# Glucosamine 1-phosphate

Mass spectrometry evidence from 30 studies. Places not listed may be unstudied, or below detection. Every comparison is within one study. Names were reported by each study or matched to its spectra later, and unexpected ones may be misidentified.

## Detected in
- red blood cells (Homo sapiens) — 2 studies
- blood plasma (Homo sapiens) — 2 studies
- blood serum (Homo sapiens) — 2 studies
- blood plasma (Mus musculus) — 2 studies
- liver (Mus musculus) — 2 studies
- spleen (Mus musculus) — 2 studies
- blood serum (Mus musculus) — 2 studies
- bone marrow-derived macrophages (Mus musculus) — 2 studies
- cultured cells (Saccharomyces cerevisiae) — 2 studies
- mother bulb (Corydalis yanhusuo) — 1 study
- son bulb (Corydalis yanhusuo) — 1 study
- fruit (Eriobotrya japonica) — 1 study
- cultured cells (Escherichia coli) — 1 study
- prostate (Homo sapiens) — 1 study
- NCI/ADR-RES cells (Homo sapiens) — 1 study
- cerebrospinal fluid (Homo sapiens) — 1 study
- MIA PaCa-2 cells (Homo sapiens) — 1 study
- blood (Homo sapiens) — 1 study
- bone marrow (Mus musculus) — 1 study
- quadriceps muscle (Mus musculus) — 1 study
- peritoneal macrophages (Mus musculus) — 1 study
- red blood cells (Mus musculus) — 1 study
- heart (Mus musculus) — 1 study
- duodenum (Mus musculus) — 1 study
- brain (Mus musculus) — 1 study
- colon (Mus musculus) — 1 study
- lung (Mus musculus) — 1 study
- skeletal muscle (tibialis anterior) (Mus musculus) — 1 study
- skeletal muscle (upper arm) (Mus musculus) — 1 study
- 4T1 cells (Mus musculus) — 1 study
- hematopoietic stem and progenitor cells (Mus musculus) — 1 study
- blood CD8+ T cells (Mus musculus) — 1 study
- hippocampus (Mus musculus) — 1 study
- kidney (Mus musculus) — 1 study
- bone marrow-derived macrophages (Mus musculus with Escherichia coli) — 1 study
- fruit (Prunus armeniaca) — 1 study
- liver (Rattus norvegicus) — 1 study

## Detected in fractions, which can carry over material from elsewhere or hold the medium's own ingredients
- culture medium (Mus musculus) — 1 study

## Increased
- spleen of mice; 9 Gy irradiation vs not irradiated, both iron-infused: 1.5× (n=5)

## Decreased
- serum of patients tested for SARS-CoV-2; moderate COVID-19 vs SARS-CoV-2 negative: 1.6× (n=15)
- quadriceps muscle of 6-month-old male DBA/2J-mdx mice; once-weekly prednisone vs vehicle: 7.2× (n=3)
- son bulbs of field-grown Corydalis yanhusuo; maturity period vs expansion period: 1.8× (n=3)